## Phaeodactylum tricornutum rps6 (Small ribosomal subunit protein bS6c)

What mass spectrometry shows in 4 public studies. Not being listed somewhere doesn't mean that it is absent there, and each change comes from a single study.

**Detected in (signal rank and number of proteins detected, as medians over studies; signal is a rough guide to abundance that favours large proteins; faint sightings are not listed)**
- cultured cells; rank 450 of 3100 (4 studies, 260 to 700)
- cultured cells (Phaeodactylum tricornutum with Marinobacter sp.); rank 750 of 4300 (1 study)
- cultured cells (Phaeodactylum tricornutum with Rhodophyticola sp.); rank 870 of 4600 (1 study)

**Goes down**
- nitrogen starvation (no nitrate) vs nitrogen-rich medium, 7 days [cultured Phaeodactylum tricornutum cells]: 2.9× (n=3)